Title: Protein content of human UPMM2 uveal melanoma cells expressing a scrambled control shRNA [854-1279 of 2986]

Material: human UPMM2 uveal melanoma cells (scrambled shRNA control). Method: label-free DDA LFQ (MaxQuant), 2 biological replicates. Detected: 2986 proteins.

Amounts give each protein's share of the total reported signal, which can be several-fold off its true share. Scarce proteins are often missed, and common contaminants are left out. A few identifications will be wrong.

  Sulfotransferase 1A1 (SULT1A1/SULT1A2) | 140 ppm
  Receptor-type tyrosine-protein phosphatase F (PTPRF) | 140 ppm
  Nuclear pore complex protein Nup205 (NUP205) | 140 ppm
  Twinfilin-1 (TWF1) | 140 ppm
  Mitochondrial import inner membrane translocase subunit TIM44 (TIMM44) | 140 ppm
  Flotillin-1 (FLOT1) | 140 ppm
  Aminoacyl tRNA synthase complex-interacting multifunctional protein 2 (AIMP2) | 140 ppm
  Ubiquitin-associated protein 2-like (UBAP2L) | 130 ppm
  Sister chromatid cohesion protein PDS5 homolog A (PDS5A) | 130 ppm
  RNA-binding protein FUS (FUS) | 130 ppm
  Histidine--tRNA ligase, cytoplasmic (HARS1) | 130 ppm
  Annexin A1 (ANXA1) | 130 ppm
  Monocarboxylate transporter 1 (SLC16A1) | 130 ppm
  Mannose-6-phosphate isomerase (MPI) | 130 ppm
  Golgi-specific brefeldin A-resistance guanine nucleotide exchange factor 1 (GBF1) | 130 ppm
  Destrin (DSTN) | 130 ppm
  ATP-dependent RNA helicase DDX42 (DDX42) | 130 ppm
  Ethylmalonyl-CoA decarboxylase (ECHDC1) | 130 ppm
  Eukaryotic peptide chain release factor subunit 1 (ETF1) | 130 ppm
  V-type proton ATPase subunit H (ATP6V1H) | 130 ppm
  La-related protein 1 (LARP1) | 130 ppm
  Triple functional domain protein (TRIO) | 130 ppm
  Dolichyl-diphosphooligosaccharide--protein glycosyltransferase subunit STT3A (STT3A) | 130 ppm
  Ras-related protein Rab-6A (RAB6A) | 130 ppm
  Insulin-like growth factor 2 mRNA-binding protein 2 (IGF2BP2) | 130 ppm
  Drebrin (DBN1) | 130 ppm
  Glycylpeptide N-tetradecanoyltransferase 1 (NMT1) | 130 ppm
  Splicing factor 3A subunit 1 (SF3A1) | 130 ppm
  FAS-associated factor 2 (FAF2) | 130 ppm
  Transcription elongation regulator 1 (TCERG1) | 130 ppm
  Transmembrane 9 superfamily member 4 (TM9SF4) | 130 ppm
  Ornithine aminotransferase, mitochondrial (OAT) | 130 ppm
  2',3'-cyclic-nucleotide 3'-phosphodiesterase (CNP) | 130 ppm
  Sortilin (SORT1) | 130 ppm
  Small ribosomal subunit protein eS6 (RPS6) | 130 ppm
  Transmembrane protein 43 (TMEM43) | 130 ppm
  Signal peptide peptidase (HM13) | 130 ppm
  Protein scribble homolog (SCRIB) | 130 ppm
  Mitochondrial Rho GTPase 2 (RHOT2) | 130 ppm
  Voltage-gated potassium channel subunit beta-2 (KCNAB2) | 130 ppm
  Protein-L-histidine N-pros-methyltransferase (METTL9) | 130 ppm
  Superkiller complex protein 2 (SKIC2) | 130 ppm
  Basement membrane-specific heparan sulfate proteoglycan core protein (HSPG2) | 130 ppm
  Serine/threonine-protein kinase MRCK beta (CDC42BPB) | 130 ppm
  Small ribosomal subunit protein eS25 (RPS25) | 130 ppm
  G-protein coupled receptor 143 (GPR143) | 130 ppm
  Non-selective voltage-gated ion channel VDAC3 (VDAC3) | 130 ppm
  Coronin-7 (CORO7) | 130 ppm
  Sec1 family domain-containing protein 1 (SCFD1) | 130 ppm
  Tyrosine-protein phosphatase non-receptor type 23 (PTPN23) | 130 ppm
  Serine/threonine-protein phosphatase CPPED1 (CPPED1) | 130 ppm
  Deoxynucleoside triphosphate triphosphohydrolase SAMHD1 (SAMHD1) | 130 ppm
  Inverted formin-2 (INF2) | 130 ppm
  Large ribosomal subunit protein eL6 (RPL6) | 130 ppm
  Epidermal growth factor receptor substrate 15 (EPS15) | 130 ppm
  RNA cytidine acetyltransferase (NAT10) | 130 ppm
  Multidrug resistance-associated protein 1 (ABCC1) | 130 ppm
  ATPase GET3 (GET3) | 120 ppm
  Exportin-T (XPOT) | 120 ppm
  Splicing factor U2AF 65 kDa subunit (U2AF2) | 120 ppm
  Sterol O-acyltransferase 1 (SOAT1) | 120 ppm
  Splicing factor 3A subunit 3 (SF3A3) | 120 ppm
  Protein transport protein Sec23B (SEC23B) | 120 ppm
  ADP-sugar pyrophosphatase (NUDT5) | 120 ppm
  Epoxide hydrolase 1 (EPHX1) | 120 ppm
  Sorting nexin-6 (SNX6) | 120 ppm
  Pleckstrin homology-like domain family B member 1 (PHLDB1) | 120 ppm
  ADP/ATP translocase 1 (SLC25A4) | 120 ppm
  26S proteasome non-ATPase regulatory subunit 6 (PSMD6) | 120 ppm
  [F-actin]-monooxygenase MICAL1 (MICAL1) | 120 ppm
  Rho-associated protein kinase 1 (ROCK1) | 120 ppm
  D-dopachrome decarboxylase (DDT) | 120 ppm
  Lanosterol synthase (LSS) | 120 ppm
  m7GpppX diphosphatase (DCPS) | 120 ppm
  Large ribosomal subunit protein P1 (RPLP1) | 120 ppm
  Protein prune homolog 2 (PRUNE2) | 120 ppm
  Ras-related protein Rab-5C (RAB5C) | 120 ppm
  Lysosomal alpha-glucosidase (GAA) | 120 ppm
  DnaJ homolog subfamily C member 11 (DNAJC11) | 120 ppm
  Ras-related C3 botulinum toxin substrate 1 (RAC1) | 120 ppm
  Protein transport protein Sec61 subunit alpha isoform 1 (SEC61A1) | 120 ppm
  Lipopolysaccharide-responsive and beige-like anchor protein (LRBA) | 120 ppm
  Ras-related protein Rab-1B (RAB1B) | 120 ppm
  Glycogen debranching enzyme (AGL) | 120 ppm
  Mitogen-activated protein kinase 3 (MAPK3) | 120 ppm
  Adenylosuccinate lyase (ADSL) | 120 ppm
  Putative protein-lysine deacylase ABHD14B (ABHD14B) | 120 ppm
  Nucleolar protein 58 (NOP58) | 120 ppm
  Triokinase/FMN cyclase (TKFC) | 120 ppm
  UV excision repair protein RAD23 homolog B (RAD23B) | 120 ppm
  Thyroid receptor-interacting protein 6 (TRIP6) | 120 ppm
  Activator of 90 kDa heat shock protein ATPase homolog 1 (AHSA1) | 120 ppm
  Prenylcysteine oxidase 1 (PCYOX1) | 120 ppm
  Endoplasmic reticulum metallopeptidase 1 (ERMP1) | 120 ppm
  Rab GTPase-binding effector protein 1 (RABEP1) | 120 ppm
  Annexin A7 (ANXA7) | 120 ppm
  Fructose-2,6-bisphosphatase TIGAR (TIGAR) | 120 ppm
  Hepatocyte growth factor-regulated tyrosine kinase substrate (HGS) | 120 ppm
  Platelet-activating factor acetylhydrolase IB subunit alpha2 (PAFAH1B2) | 120 ppm
  Structural maintenance of chromosomes protein 1A (SMC1A) | 120 ppm
  UDP-glucose 4-epimerase (GALE) | 120 ppm
  V-type proton ATPase 116 kDa subunit a 1 (ATP6V0A1) | 120 ppm
  Melanotransferrin (MELTF) | 120 ppm
  Transforming protein RhoA (RHOA) | 120 ppm
  Calponin-3 (CNN3) | 120 ppm
  Eukaryotic translation initiation factor 3 subunit G (EIF3G) | 120 ppm
  AP-2 complex subunit mu (AP2M1) | 120 ppm
  Heterogeneous nuclear ribonucleoproteins C1/C2 (HNRNPC) | 120 ppm
  Cytoplasmic dynein 1 light intermediate chain 1 (DYNC1LI1) | 120 ppm
  KH domain-containing, RNA-binding, signal transduction-associated protein 1 (KHDRBS1) | 120 ppm
  Fibronectin type-III domain-containing protein 3A (FNDC3A) | 120 ppm
  Acyl-CoA-binding protein (DBI) | 120 ppm
  CCR4-NOT transcription complex subunit 1 (CNOT1) | 120 ppm
  Proteasome subunit beta type-4 (PSMB4) | 110 ppm
  ADP-ribose glycohydrolase MACROD1 (MACROD1) | 110 ppm
  Beta-galactosidase (GLB1) | 110 ppm
  Beta-hexosaminidase subunit beta (HEXB) | 110 ppm
  Myosin regulatory light chain 12A (MYL12A/MYL12B) | 110 ppm
  Eukaryotic initiation factor 4A-III (EIF4A3) | 110 ppm
  Splicing factor 1 (SF1) | 110 ppm
  Large ribosomal subunit protein eL21 (RPL21) | 110 ppm
  Large ribosomal subunit protein P2 (RPLP2) | 110 ppm
  Nuclear pore complex protein Nup93 (NUP93) | 110 ppm
  Adenylyl cyclase-associated protein 2 (CAP2) | 110 ppm
  Mannose-1-phosphate guanylyltransferase catalytic subunit beta (GMPPB) | 110 ppm
  Translationally-controlled tumor protein (TPT1) | 110 ppm
  GPI-anchor transamidase component PIGS (PIGS) | 110 ppm
  Ran-specific GTPase-activating protein (RANBP1) | 110 ppm
  DNA-directed RNA polymerase II subunit RPB2 (POLR2B) | 110 ppm
  FAST kinase domain-containing protein 4 (TBRG4) | 110 ppm
  Golgin subfamily A member 2 (GOLGA2) | 110 ppm
  Ribosomal protein S6 kinase alpha-3 (RPS6KA3) | 110 ppm
  Serine/threonine-protein kinase OSR1 (OXSR1) | 110 ppm
  Nicastrin (NCSTN) | 110 ppm
  Large ribosomal subunit protein eL14 (RPL14) | 110 ppm
  Protein phosphatase 1G (PPM1G) | 110 ppm
  AP-2 complex subunit alpha-2 (AP2A2) | 110 ppm
  Large ribosomal subunit protein eL28 (RPL28) | 110 ppm
  Serine/threonine-protein phosphatase 2A catalytic subunit alpha isoform (PPP2CA) | 110 ppm
  Lysosomal acid glucosylceramidase (GBA1) | 110 ppm
  Brefeldin A-inhibited guanine nucleotide-exchange protein 2 (ARFGEF2) | 110 ppm
  Probable E3 ubiquitin-protein ligase HERC4 (HERC4) | 110 ppm
  Protein phosphatase 1F (PPM1F) | 110 ppm
  Sister chromatid cohesion protein PDS5 homolog B (PDS5B) | 110 ppm
  Thymidylate kinase (DTYMK) | 110 ppm
  ATP synthase F(0) complex subunit g, mitochondrial (ATP5MG) | 110 ppm
  WASH complex subunit 5 (WASHC5) | 110 ppm
  Large ribosomal subunit protein uL22 (RPL17) | 110 ppm
  182 kDa tankyrase-1-binding protein (TNKS1BP1) | 110 ppm
  Sequestosome-1 (SQSTM1) | 110 ppm
  V-type proton ATPase subunit C 1 (ATP6V1C1) | 110 ppm
  Lambda-crystallin homolog (CRYL1) | 110 ppm
  Pre-B-cell leukemia transcription factor-interacting protein 1 (PBXIP1) | 110 ppm
  Signal transducer and activator of transcription 1-alpha/beta (STAT1) | 110 ppm
  Ras-related protein Rab-38 (RAB38) | 110 ppm
  Inactive tyrosine-protein kinase 7 (PTK7) | 110 ppm
  Leukotriene A-4 hydrolase (LTA4H) | 110 ppm
  Reticulon-4 (RTN4) | 110 ppm
  Heterogeneous nuclear ribonucleoprotein A/B (HNRNPAB) | 110 ppm
  Phosphatidylinositol-binding clathrin assembly protein (PICALM) | 110 ppm
  C-terminal-binding protein 1 (CTBP1) | 110 ppm
  Protein sel-1 homolog 1 (SEL1L) | 110 ppm
  UMP-CMP kinase (CMPK1) | 110 ppm
  Glutathione S-transferase kappa 1 (GSTK1) | 110 ppm
  F-actin-capping protein subunit alpha-2 (CAPZA2) | 110 ppm
  AP-1 complex subunit beta-1 (AP1B1) | 110 ppm
  Oxysterol-binding protein-related protein 1 (OSBPL1A) | 100 ppm
  Protein-glutamine gamma-glutamyltransferase 2 (TGM2) | 100 ppm
  Coatomer subunit epsilon (COPE) | 100 ppm
  Vesicle-associated membrane protein-associated protein A (VAPA) | 100 ppm
  Golgin subfamily A member 4 (GOLGA4) | 100 ppm
  Heterogeneous nuclear ribonucleoprotein D-like (HNRNPDL) | 100 ppm
  CLIP-associating protein 1 (CLASP1) | 100 ppm
  Fumarylacetoacetase (FAH) | 100 ppm
  Proteasome subunit beta type-7 (PSMB7) | 100 ppm
  Golgi reassembly-stacking protein 2 (GORASP2) | 100 ppm
  Signal recognition particle subunit SRP72 (SRP72) | 100 ppm
  RNA-binding protein 14 (RBM14) | 100 ppm
  Serine/arginine-rich splicing factor 1 (SRSF1) | 100 ppm
  2-oxoglutarate dehydrogenase-like, mitochondrial (OGDHL) | 100 ppm
  Structural maintenance of chromosomes protein 3 (SMC3) | 100 ppm
  Galactokinase (GALK1) | 100 ppm
  Cathepsin Z (CTSZ) | 100 ppm
  RRM domain-containing protein (M0QYT0) | 100 ppm
  S-formylglutathione hydrolase (ESD) | 100 ppm
  S-adenosylmethionine synthase isoform type-2 (MAT2A) | 100 ppm
  Hydroxyacylglutathione hydrolase, mitochondrial (HAGH) | 100 ppm
  Flap endonuclease 1 (FEN1) | 100 ppm
  Rap1 GTPase-GDP dissociation stimulator 1 (RAP1GDS1) | 100 ppm
  NADH dehydrogenase [ubiquinone] iron-sulfur protein 3, mitochondrial (NDUFS3) | 100 ppm
  Small ribosomal subunit protein uS12 (RPS23) | 100 ppm
  Dehydrogenase/reductase SDR family member 7 (DHRS7) | 100 ppm
  Acetyl-CoA acetyltransferase, cytosolic (ACAT2) | 100 ppm
  Small COPII coat GTPase SAR1A (SAR1A) | 100 ppm
  Protein disulfide-isomerase A5 (PDIA5) | 100 ppm
  Serine/threonine-protein phosphatase 2A 56 kDa regulatory subunit delta isoform (PPP2R5D) | 100 ppm
  Coatomer subunit gamma-2 (COPG2) | 100 ppm
  Cytochrome c oxidase subunit 4 isoform 1, mitochondrial (COX4I1) | 99 ppm
  Proteasome subunit beta type-3 (PSMB3) | 99 ppm
  DAZ-associated protein 1 (DAZAP1) | 99 ppm
  Protein mono-ADP-ribosyltransferase PARP4 (PARP4) | 99 ppm
  Spermatogenesis-associated protein 20 (SPATA20) | 98 ppm
  Tubulin beta-3 chain (TUBB3) | 98 ppm
  RNA-binding protein 39 (RBM39) | 98 ppm
  cAMP-dependent protein kinase type II-alpha regulatory subunit (PRKAR2A) | 98 ppm
  Myotrophin (MTPN) | 98 ppm
  Aldehyde dehydrogenase, mitochondrial (ALDH2) | 97 ppm
  Pre-mRNA-processing factor 40 homolog A (PRPF40A) | 97 ppm
  mRNA cap guanine-N(7) methyltransferase (RNMT) | 97 ppm
  Cytoglobin (CYGB) | 97 ppm
  Eukaryotic translation initiation factor 2A (EIF2A) | 97 ppm
  RPS10 | 97 ppm
  Aflatoxin B1 aldehyde reductase member 2 (AKR7A2) | 97 ppm
  Lysosome-associated membrane glycoprotein 2 (LAMP2) | 97 ppm
  COP9 signalosome complex subunit 4 (COPS4) | 97 ppm
  SH3 and PX domain-containing protein 2B (SH3PXD2B) | 97 ppm
  5'-3' exonuclease PLD3 (PLD3) | 97 ppm
  MYG1 exonuclease (MYG1) | 97 ppm
  Thioredoxin (TXN) | 96 ppm
  Cullin-5 (CUL5) | 96 ppm
  Phosphatidate cytidylyltransferase 2 (CDS2) | 96 ppm
  Transcription elongation factor A protein 1 (TCEA1) | 96 ppm
  Phospholipase A-2-activating protein (PLAA) | 96 ppm
  Very-long-chain 3-oxoacyl-CoA reductase (HSD17B12) | 95 ppm
  Translin (TSN) | 95 ppm
  Myeloid-derived growth factor (MYDGF) | 95 ppm
  4'-phosphopantetheine phosphatase (PANK4) | 95 ppm
  Peptidyl-prolyl cis-trans isomerase FKBP9 (FKBP9) | 95 ppm
  Ribose-phosphate pyrophosphokinase 2 (PRPS2) | 95 ppm
  RNA-binding protein FXR1 (FXR1) | 95 ppm
  Cytochrome c oxidase subunit 2 (MT-CO2) | 94 ppm
  Emerin (EMD) | 94 ppm
  Laminin subunit beta-2 (LAMB2) | 94 ppm
  Succinate--CoA ligase [ADP-forming] subunit beta, mitochondrial (SUCLA2) | 94 ppm
  Protein S100-A1 (S100A1) | 94 ppm
  Hexokinase-2 (HK2) | 94 ppm
  Flotillin-2 (FLOT2) | 94 ppm
  Carnitine O-acetyltransferase (CRAT) | 94 ppm
  Vasodilator-stimulated phosphoprotein (VASP) | 94 ppm
  Transmembrane 9 superfamily member 3 (TM9SF3) | 94 ppm
  Small ribosomal subunit protein mS39 (PTCD3) | 94 ppm
  Inositol-trisphosphate 3-kinase B (ITPKB) | 93 ppm
  Elongation factor Ts, mitochondrial (TSFM) | 93 ppm
  Metastasis-associated protein MTA2 (MTA2) | 93 ppm
  EH domain-containing protein 1 (EHD1) | 93 ppm
  RNA-binding protein 25 (RBM25) | 93 ppm
  Large ribosomal subunit protein uL15 (RPL27A) | 93 ppm
  Single-stranded DNA-binding protein, mitochondrial (SSBP1) | 93 ppm
  Serine/threonine-protein phosphatase 2A 56 kDa regulatory subunit epsilon isoform (PPP2R5E) | 93 ppm
  Carbonyl reductase [NADPH] 3 (CBR3) | 92 ppm
  Microtubule-associated protein 1S (MAP1S) | 92 ppm
  Host cell factor 1 (HCFC1) | 92 ppm
  MICOS complex subunit MIC19 (CHCHD3) | 92 ppm
  S-methyl-5'-thioadenosine phosphorylase (MTAP) | 92 ppm
  Mitochondrial import receptor subunit TOM40 homolog (TOMM40) | 92 ppm
  Serine hydrolase BPHL (BPHL) | 92 ppm
  COP9 signalosome complex subunit 2 (COPS2) | 92 ppm
  Growth/differentiation factor 15 (GDF15) | 91 ppm
  Patatin-like phospholipase domain-containing protein 6 (PNPLA6) | 91 ppm
  Spartin (SPART) | 91 ppm
  Prolyl 3-hydroxylase 1 (P3H1) | 91 ppm
  PDZ and LIM domain protein 1 (PDLIM1) | 91 ppm
  GDP-fucose protein O-fucosyltransferase 1 (POFUT1) | 91 ppm
  Epidermal growth factor receptor substrate 15-like 1 (EPS15L1) | 91 ppm
  Histone-binding protein RBBP7 (RBBP7) | 90 ppm
  Prostaglandin reductase 1 (PTGR1) | 90 ppm
  Ras-related protein Rab-14 (RAB14) | 89 ppm
  Neurofibromin (NF1) | 89 ppm
  Inactive C-alpha-formylglycine-generating enzyme 2 (SUMF2) | 89 ppm
  Thimet oligopeptidase (THOP1) | 89 ppm
  Transmembrane emp24 domain-containing protein 9 (TMED9) | 89 ppm
  Methylcrotonoyl-CoA carboxylase subunit alpha, mitochondrial (MCCC1) | 89 ppm
  RAB11-binding protein RELCH (RELCH) | 89 ppm
  GDH/6PGL endoplasmic bifunctional protein (H6PD) | 89 ppm
  Ezrin (EZR) | 88 ppm
  Lysosome membrane protein 2 (SCARB2) | 88 ppm
  Serine protease HTRA2, mitochondrial (HTRA2) | 88 ppm
  Microtubule-associated protein (MAPT) | 88 ppm
  Eukaryotic translation initiation factor 2 subunit 2 (EIF2S2) | 88 ppm
  Serine/threonine-protein kinase N2 (PKN2) | 87 ppm
  Histone-arginine methyltransferase CARM1 (CARM1) | 87 ppm
  Drebrin-like protein (DBNL) | 87 ppm
  Programmed cell death protein 6 (PDCD6) | 87 ppm
  Bifunctional 3'-phosphoadenosine 5'-phosphosulfate synthase 2 (PAPSS2) | 87 ppm
  Aspartyl aminopeptidase (DNPEP) | 87 ppm
  Dynein light chain 1, cytoplasmic (DYNLL1) | 87 ppm
  Serine/threonine-protein kinase mTOR (MTOR) | 87 ppm
  Haloacid dehalogenase-like hydrolase domain-containing 5 (HDHD5) | 87 ppm
  Endoribonuclease LACTB2 (LACTB2) | 86 ppm
  Membrane-associated progesterone receptor component 2 (PGRMC2) | 86 ppm
  Oxysterol-binding protein 1 (OSBP) | 86 ppm
  Disintegrin and metalloproteinase domain-containing protein 23 (ADAM23) | 86 ppm
  5-hydroxymethyl-dUMP N-hydrolase (DNPH1) | 85 ppm
  Translocation protein SEC63 homolog (SEC63) | 85 ppm
  Transmembrane emp24 domain-containing protein 7 (TMED7) | 85 ppm
  Putative RNA-binding protein Luc7-like 2 (LUC7L2) | 85 ppm
  N-terminal kinase-like protein (SCYL1) | 85 ppm
  Large proline-rich protein BAG6 (BAG6) | 85 ppm
  Glutathione S-transferase Mu 3 (GSTM3) | 85 ppm
  Uroporphyrinogen decarboxylase (UROD) | 84 ppm
  Probable aminopeptidase NPEPL1 (NPEPL1) | 84 ppm
  Large ribosomal subunit protein uL13 (RPL13A) | 84 ppm
  Signal recognition particle subunit SRP54 (SRP54) | 84 ppm
  Serine--tRNA ligase, mitochondrial (SARS2) | 83 ppm
  Syntaxin-binding protein 2 (STXBP2) | 83 ppm
  Transmembrane glycoprotein NMB (GPNMB) | 83 ppm
  Large ribosomal subunit protein eL24 (RPL24) | 83 ppm
  LEM domain-containing protein 2 (LEMD2) | 83 ppm
  Caprin-1 (CAPRIN1) | 83 ppm
  Replication protein A 70 kDa DNA-binding subunit (RPA1) | 83 ppm
  GMP reductase 1 (GMPR) | 83 ppm
  Electrogenic aspartate/glutamate antiporter SLC25A12, mitochondrial (SLC25A12) | 83 ppm
  Huntingtin-interacting protein 1-related protein (HIP1R) | 83 ppm
  UPF0598 protein C8orf82 (C8orf82) | 82 ppm
  Cytochrome c (CYCS) | 82 ppm
  ATP-dependent RNA helicase SUPV3L1, mitochondrial (SUPV3L1) | 82 ppm
  Cell division cycle and apoptosis regulator protein 1 (CCAR1) | 82 ppm
  Arf-GAP with Rho-GAP domain, ANK repeat and PH domain-containing protein 1 (ARAP1) | 82 ppm
  Ras-related protein Rab-10 (RAB10) | 82 ppm
  Ran GTPase-activating protein 1 (RANGAP1) | 81 ppm
  High mobility group protein B2 (HMGB2) | 81 ppm
  Nucleosome assembly protein 1-like 1 (NAP1L1) | 81 ppm
  Integrin-linked kinase-associated serine/threonine phosphatase 2C (ILKAP) | 81 ppm
  Estradiol 17-beta-dehydrogenase 11 (HSD17B11) | 81 ppm
  Ubiquitin carboxyl-terminal hydrolase 24 (USP24) | 81 ppm
  26S proteasome non-ATPase regulatory subunit 8 (PSMD8) | 81 ppm
  Glia-derived nexin (SERPINE2) | 81 ppm
  Active breakpoint cluster region-related protein (ABR) | 81 ppm
  OCIA domain-containing protein 1 (OCIAD1) | 80 ppm
  COP9 signalosome complex subunit 1 (GPS1) | 80 ppm
  Histone H3.1 (H3C1/H3-4) | 80 ppm
  Mitochondrial dicarboxylate carrier (B4DLN1) | 79 ppm
  Importin subunit alpha-3 (KPNA4) | 79 ppm
  Malectin (MLEC) | 79 ppm
  Atlastin-3 (ATL3) | 79 ppm
  C-Jun-amino-terminal kinase-interacting protein 4 (SPAG9) | 79 ppm
  Geranylgeranyl transferase type-2 subunit alpha (RABGGTA) | 79 ppm
  SWI/SNF complex subunit SMARCC1 (SMARCC1) | 79 ppm
  Protein THEM6 (THEM6) | 79 ppm
  Pyrroline-5-carboxylate reductase 3 (PYCR3) | 78 ppm
  Developmentally-regulated GTP-binding protein 1 (DRG1) | 78 ppm
  ARF GTPase-activating protein GIT1 (GIT1) | 78 ppm
  ATP synthase peripheral stalk subunit d, mitochondrial (ATP5PD) | 78 ppm
  FERM, ARHGEF and pleckstrin domain-containing protein 1 (FARP1) | 78 ppm
  Ras GTPase-activating protein nGAP (RASAL2) | 78 ppm
  Isochorismatase domain-containing protein 2 (ISOC2) | 77 ppm
  Protein DEK (DEK) | 77 ppm
  Syntenin-1 (SDCBP) | 77 ppm
  Delta(24)-sterol reductase (DHCR24) | 77 ppm
  Helicase MOV-10 (MOV10) | 77 ppm
  Pre-rRNA-processing protein TSR1 homolog (TSR1) | 77 ppm
  Polyadenylate-binding protein 4 (PABPC4) | 77 ppm
  Serine/threonine-protein phosphatase PGAM5, mitochondrial (PGAM5) | 77 ppm
  SWI/SNF-related matrix-associated actin-dependent regulator of chromatin subfamily A member 4 (SMARCA4) | 77 ppm
  AP-1 complex subunit gamma-1 (AP1G1) | 77 ppm
  TBC1 domain family member 9B (TBC1D9B) | 77 ppm
  ATP-dependent clpX-like chaperone, mitochondrial (CLPX) | 76 ppm
  NADH dehydrogenase [ubiquinone] 1 alpha subcomplex subunit 9, mitochondrial (NDUFA9) | 76 ppm
  Cleavage and polyadenylation specificity factor subunit 6 (CPSF6) | 76 ppm
  Adenine phosphoribosyltransferase (APRT) | 75 ppm
  Transportin-3 (TNPO3) | 75 ppm
  Cullin-4B (CUL4B) | 75 ppm
  Pre-mRNA-processing factor 6 (PRPF6) | 75 ppm
  Alkyldihydroxyacetonephosphate synthase, peroxisomal (AGPS) | 75 ppm
  Bifunctional coenzyme A synthase (COASY) | 75 ppm
  Acyl-coenzyme A thioesterase 9, mitochondrial (ACOT9) | 75 ppm
  Small ribosomal subunit protein eS27 (RPS27) | 75 ppm
  Ataxin-2-like protein (ATXN2L) | 75 ppm
  Thyroid receptor-interacting protein 11 (TRIP11) | 75 ppm
  Vacuolar protein sorting-associated protein 4B (VPS4B) | 75 ppm
  Cell division cycle 5-like protein (CDC5L) | 74 ppm
  Glutaryl-CoA dehydrogenase, mitochondrial (GCDH) | 74 ppm
  Double-strand break repair protein MRE11 (MRE11) | 73 ppm
  GRB10-interacting GYF protein 2 (GIGYF2) | 73 ppm
  Purine nucleoside phosphorylase (PNP) | 73 ppm
  Enoyl-CoA delta isomerase 2 (ECI2) | 73 ppm
  Contactin-associated protein 1 (CNTNAP1) | 73 ppm
  Ribose-phosphate pyrophosphokinase 1 (PRPS1) | 73 ppm
  Threonine--tRNA ligase, mitochondrial (TARS2) | 73 ppm
  ELKS/Rab6-interacting/CAST family member 1 (ERC1) | 73 ppm
  Actin-related protein 2/3 complex subunit 1B (ARPC1B) | 73 ppm
  Electron transfer flavoprotein-ubiquinone oxidoreductase, mitochondrial (ETFDH) | 72 ppm
  CMP-N-acetylneuraminate-beta-galactosamide-alpha-2,3-sialyltransferase 4 (ST3GAL4) | 72 ppm
  Sorting nexin-27 (SNX27) | 72 ppm
  Chromobox protein homolog 3 (CBX3) | 72 ppm
  Peptidyl-prolyl cis-trans isomerase FKBP11 (FKBP11) | 71 ppm
  RRP12-like protein (RRP12) | 71 ppm
  Cadherin-1 (CDH1) | 71 ppm
  Nuclear factor NF-kappa-B p100 subunit (NFKB2) | 71 ppm
  Arylsulfatase A (ARSA) | 71 ppm
  UDP-glucose 6-dehydrogenase (UGDH) | 70 ppm
  DnaJ homolog subfamily A member 3, mitochondrial (DNAJA3) | 70 ppm
  H(+)/Cl(-) exchange transporter 7 (CLCN7) | 70 ppm
  Mitochondrial adenyl nucleotide antiporter SLC25A24 (SLC25A24) | 70 ppm
  V-type proton ATPase subunit d 1 (ATP6V0D1) | 70 ppm
  Eukaryotic translation initiation factor 3 subunit M (EIF3M) | 70 ppm
  Calpain small subunit 1 (CAPNS1) | 70 ppm
  Short/branched chain specific acyl-CoA dehydrogenase, mitochondrial (ACADSB) | 70 ppm
  Protein disulfide-isomerase TMX3 (TMX3) | 70 ppm
  Translocon-associated protein subunit delta (SSR4) | 69 ppm
  Thioredoxin-related transmembrane protein 1 (TMX1) | 69 ppm
  SWI/SNF-related matrix-associated actin-dependent regulator of chromatin subfamily A member 5 (SMARCA5) | 69 ppm
  Protein arginine N-methyltransferase 1 (PRMT1) | 69 ppm
  Actin-related protein 2/3 complex subunit 3 (ARPC3) | 69 ppm
  Actin-like protein 6A (ACTL6A) | 69 ppm
  Adenosine 3'-phospho 5'-phosphosulfate transporter 1 (SLC35B2) | 69 ppm
  Ubiquilin-1 (UBQLN1) | 69 ppm
  Succinate dehydrogenase [ubiquinone] iron-sulfur subunit, mitochondrial (SDHB) | 69 ppm
  Phosphatidylinositol 4,5-bisphosphate 3-kinase catalytic subunit beta isoform (PIK3CB) | 69 ppm
  Ankycorbin (RAI14) | 69 ppm
  Proline-, glutamic acid- and leucine-rich protein 1 (PELP1) | 69 ppm
  DnaJ homolog subfamily B member 11 (DNAJB11) | 69 ppm
  Prostaglandin E synthase 3 (PTGES3) | 69 ppm
  Guanine nucleotide-binding protein G(I)/G(S)/G(T) subunit beta-2 (GNB2) | 69 ppm
  p21-activated protein kinase-interacting protein 1 (PAK1IP1) | 69 ppm
  Golgin subfamily A member 3 (GOLGA3) | 69 ppm
  Anoctamin-6 (ANO6) | 69 ppm
  CD2-associated protein (CD2AP) | 68 ppm
  Putative heat shock protein HSP 90-beta 2 (HSP90AB2P) | 68 ppm
  AP-1 complex subunit mu-1 (AP1M1) | 68 ppm
  Glia maturation factor beta (GMFB) | 68 ppm
  Profilin (PFN2) | 68 ppm
  E3 ubiquitin-protein ligase LRSAM1 (LRSAM1) | 68 ppm
  Surfeit locus protein 4 (SURF4) | 67 ppm
  Lamina-associated polypeptide 2, isoform alpha (TMPO) | 67 ppm
  Serine-protein kinase ATM (ATM) | 67 ppm